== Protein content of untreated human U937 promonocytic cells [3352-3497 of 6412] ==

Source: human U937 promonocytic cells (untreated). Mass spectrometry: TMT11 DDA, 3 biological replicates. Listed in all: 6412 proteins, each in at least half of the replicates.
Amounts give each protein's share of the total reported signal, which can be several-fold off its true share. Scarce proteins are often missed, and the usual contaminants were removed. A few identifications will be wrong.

DDX51 (ATP-dependent RNA helicase DDX51): 30 ppm; SFXN3 (Sideroflexin-3): 30 ppm; RHOT2 (Mitochondrial Rho GTPase 2): 30 ppm; RFK (Riboflavin kinase): 30 ppm; PINX1 (PIN2/TERF1-interacting telomerase inhibitor 1): 30 ppm; YIPF4 (Protein YIPF4): 30 ppm; NDUFB4 (NADH dehydrogenase [ubiquinone] 1 beta subcomplex subunit 4): 30 ppm; GEMIN6 (Gem-associated protein 6): 30 ppm; MED4 (Mediator of RNA polymerase II transcription subunit 4): 30 ppm.
FASTKD5 (FAST kinase domain-containing protein 5, mitochondrial): 30 ppm; FBXO3 (F-box only protein 3): 30 ppm; CDCA8 (Borealin): 30 ppm; TBC1D9B (TBC1 domain family member 9B): 30 ppm; MCU (Calcium uniporter protein, mitochondrial): 29 ppm; NOP10 (H/ACA ribonucleoprotein complex subunit 3): 29 ppm; WAC (WW domain-containing adapter protein with coiled-coil): 29 ppm; TRAPPC11 (Trafficking protein particle complex subunit 11): 29 ppm; HNRNPCL1 (Heterogeneous nuclear ribonucleoprotein C-like 1): 29 ppm.
GMIP (GEM-interacting protein): 29 ppm; CYB5R4 (Cytochrome b5 reductase 4): 29 ppm; CLK3 (Dual specificity protein kinase CLK3): 29 ppm; SCCPDH (Saccharopine dehydrogenase-like oxidoreductase): 29 ppm; ANKRD13A (Ankyrin repeat domain-containing protein 13A): 29 ppm; LMO7 (LIM domain only protein 7): 29 ppm; TAF10 (Transcription initiation factor TFIID subunit 10): 29 ppm; SCD (Stearoyl-CoA desaturase): 29 ppm; ARHGAP32 (Rho GTPase-activating protein 32): 29 ppm.
SAP130 (Histone deacetylase complex subunit SAP130): 29 ppm; EXOC3 (Exocyst complex component 3): 29 ppm; GSTCD (Glutathione S-transferase C-terminal domain-containing protein): 29 ppm; LYPLAL1 (Lysophospholipase-like protein 1): 29 ppm; DYNLRB1 (Dynein light chain roadblock-type 1): 29 ppm; MAX (Protein max): 29 ppm; DOCK5 (Dedicator of cytokinesis protein 5): 29 ppm; UBE2Z (Ubiquitin-conjugating enzyme E2 Z): 29 ppm; CDK13 (Cyclin-dependent kinase 13): 29 ppm.
UPF3B (Regulator of nonsense transcripts 3B): 29 ppm; PTP4A2 (Protein tyrosine phosphatase type IVA 2): 29 ppm; DPP7 (Dipeptidyl peptidase 2): 29 ppm; MRRF (Ribosome-recycling factor, mitochondrial): 29 ppm; PPFIA1 (Liprin-alpha-1): 29 ppm; PEX3 (Peroxisomal biogenesis factor 3): 29 ppm; WDCP (WD repeat and coiled-coil-containing protein): 29 ppm; WASHC3 (WASH complex subunit 3): 29 ppm; TOX4 (TOX high mobility group box family member 4): 29 ppm.
MED15 (Mediator of RNA polymerase II transcription subunit 15): 29 ppm; HLA-B (HLA class I histocompatibility antigen, B alpha chain): 29 ppm; MRPL13 (Large ribosomal subunit protein uL13m): 29 ppm; DCAF7 (DDB1- and CUL4-associated factor 7): 29 ppm; GET4 (Golgi to ER traffic protein 4 homolog): 29 ppm; NIP7 (60S ribosome subunit biogenesis protein NIP7 homolog): 29 ppm; SLC27A4 (Long-chain fatty acid transport protein 4): 29 ppm; SIRT2 (NAD-dependent protein deacetylase sirtuin-2): 29 ppm; PTPN9 (Tyrosine-protein phosphatase non-receptor type 9): 29 ppm.
BRD3 (Bromodomain-containing protein 3): 29 ppm; AGO2 (Protein argonaute-2): 29 ppm; SDCCAG8 (Serologically defined colon cancer antigen 8): 29 ppm; TRIM22 (E3 ubiquitin-protein ligase TRIM22): 29 ppm; MRPL17 (Large ribosomal subunit protein bL17m): 29 ppm; HTRA2 (Serine protease HTRA2, mitochondrial): 29 ppm; IKBIP (Inhibitor of nuclear factor kappa-B kinase-interacting protein): 29 ppm; VPS41 (Vacuolar protein sorting-associated protein 41 homolog): 29 ppm; TAP1 (Antigen peptide transporter 1): 29 ppm.
MSTO1 (Protein misato homolog 1): 29 ppm; UBE2J1 (Ubiquitin-conjugating enzyme E2 J1): 29 ppm; CPSF4 (Cleavage and polyadenylation specificity factor subunit 4): 29 ppm; GM2A (Ganglioside GM2 activator): 29 ppm; ZNF451 (E3 SUMO-protein ligase ZNF451): 29 ppm; ZNF598 (E3 ubiquitin-protein ligase ZNF598): 29 ppm; GNPNAT1 (Glucosamine 6-phosphate N-acetyltransferase): 29 ppm; CHD6 (Chromodomain-helicase-DNA-binding protein 6): 29 ppm; NOM1 (Nucleolar MIF4G domain-containing protein 1): 28 ppm.
NUDT19 (Acyl-coenzyme A diphosphatase NUDT19): 28 ppm; PNPLA6 (Patatin-like phospholipase domain-containing protein 6): 28 ppm; SCARB2 (Lysosome membrane protein 2): 28 ppm; ERBIN (Erbin): 28 ppm; CUSTOS (Protein CUSTOS): 28 ppm; LRRFIP2 (Leucine-rich repeat flightless-interacting protein 2): 28 ppm; EARS2 (Nondiscriminating glutamyl-tRNA synthetase EARS2, mitochondrial): 28 ppm; BCL7B (B-cell CLL/lymphoma 7 protein family member B): 28 ppm; NGDN (Neuroguidin): 28 ppm.
OPTN (Optineurin): 28 ppm; POLR2G (DNA-directed RNA polymerase II subunit RPB7): 28 ppm; SQLE (Squalene monooxygenase): 28 ppm; TWF1 (Twinfilin-1): 28 ppm; CENPV (Centromere protein V): 28 ppm; UAP1L1 (UDP-N-acetylhexosamine pyrophosphorylase-like protein 1): 28 ppm; RRAGC (Ras-related GTP-binding protein C): 28 ppm; TIMM8A (Mitochondrial import inner membrane translocase subunit Tim8 A): 28 ppm; CIAO2B (Cytosolic iron-sulfur assembly component 2B): 28 ppm.
SKA3 (Spindle and kinetochore-associated protein 3): 28 ppm; FAM76B (Protein FAM76B): 28 ppm; VPS45 (Vacuolar protein sorting-associated protein 45): 28 ppm; CRYZL1 (Quinone oxidoreductase-like protein 1): 28 ppm; SEPTIN8 (Septin-8): 28 ppm; TUBB6 (Tubulin beta-6 chain): 28 ppm; ERI3 (ERI1 exoribonuclease 3): 28 ppm; GUSB (Beta-glucuronidase): 28 ppm; FAHD1 (Oxaloacetate tautomerase FAHD1, mitochondrial): 28 ppm.
PIGS (GPI-anchor transamidase component PIGS): 28 ppm; SLC25A22 (Mitochondrial glutamate carrier 1): 28 ppm; POLR2D (DNA-directed RNA polymerase II subunit RPB4): 28 ppm; ATG12 (Ubiquitin-like protein ATG12): 28 ppm; CHCHD4 (Mitochondrial intermembrane space import and assembly protein 40): 28 ppm; EXOC6 (Exocyst complex component 6): 27 ppm; COQ9 (Ubiquinone biosynthesis protein COQ9, mitochondrial): 27 ppm; BRAP (BRCA1-associated protein): 27 ppm; QRSL1 (Glutamyl-tRNA(Gln) amidotransferase subunit A, mitochondrial): 27 ppm.
RAB32 (Ras-related protein Rab-32): 27 ppm; NFKB2 (Nuclear factor NF-kappa-B p100 subunit): 27 ppm; NDUFA7 (NADH dehydrogenase [ubiquinone] 1 alpha subcomplex subunit 7): 27 ppm; VPS51 (Vacuolar protein sorting-associated protein 51 homolog): 27 ppm; UBE2A (Ubiquitin-conjugating enzyme E2 A): 27 ppm; MAFG (Transcription factor MafG): 27 ppm; STXBP2 (Syntaxin-binding protein 2): 27 ppm; RIOK2 (Serine/threonine-protein kinase RIO2): 27 ppm; GBA1 (Lysosomal acid glucosylceramidase): 27 ppm.
LIMD1 (LIM domain-containing protein 1): 27 ppm; MED22 (Mediator of RNA polymerase II transcription subunit 22): 27 ppm; MAP2K7 (Dual specificity mitogen-activated protein kinase kinase 7): 27 ppm; TXN2 (Thioredoxin, mitochondrial): 27 ppm; POLR2J (DNA-directed RNA polymerase II subunit RPB11-a): 27 ppm; MBLAC2 (Acyl-coenzyme A thioesterase MBLAC2): 27 ppm; FAM3C (Protein FAM3C): 27 ppm; LRCH4 (Leucine-rich repeat and calponin homology domain-containing protein 4): 27 ppm; ORC4 (Origin recognition complex subunit 4): 27 ppm.
COG8 (Conserved oligomeric Golgi complex subunit 8): 27 ppm; PDXP (Chronophin): 27 ppm; GABPB1 (GA-binding protein subunit beta-1): 27 ppm; SNAPIN (SNARE-associated protein Snapin): 27 ppm; AAMDC (Mth938 domain-containing protein): 27 ppm; CEP85 (Centrosomal protein of 85 kDa): 27 ppm; KMT2D (Histone-lysine N-methyltransferase 2D): 27 ppm; KNSTRN (Small kinetochore-associated protein): 27 ppm; SLC25A20 (Mitochondrial carnitine/acylcarnitine carrier protein): 27 ppm.
MT1X (Metallothionein-1X): 27 ppm; PHF14 (PHD finger protein 14): 27 ppm; RIOK1 (Serine/threonine-protein kinase RIO1): 27 ppm; DNAJC12 (DnaJ homolog subfamily C member 12): 27 ppm; ACOT11 (Acyl-coenzyme A thioesterase 11): 27 ppm; ALOX5AP (Arachidonate 5-lipoxygenase-activating protein): 27 ppm; KIF1B (Kinesin-like protein KIF1B): 27 ppm; PHAX (Phosphorylated adapter RNA export protein): 27 ppm; MND1 (Meiotic nuclear division protein 1 homolog): 27 ppm.
CLIP2 (CAP-Gly domain-containing linker protein 2): 27 ppm; SYNRG (Synergin gamma): 27 ppm.